Title: Homo sapiens B3KUU8 (cDNA FLJ40670 fis, clone THYMU2020959, highly similar to Dynamin-2)

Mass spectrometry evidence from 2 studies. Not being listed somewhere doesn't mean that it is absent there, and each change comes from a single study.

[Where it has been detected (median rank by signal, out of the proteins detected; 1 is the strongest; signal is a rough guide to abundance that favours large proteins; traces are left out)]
  SEM cells [#2200 of 8100 (1 study)]
  KCNR cells [#3100 of 8700 (1 study)]
  Mast97 cells [#3700 of 8700 (1 study)]
  MAST109 cells [#3800 of 8700 (1 study)]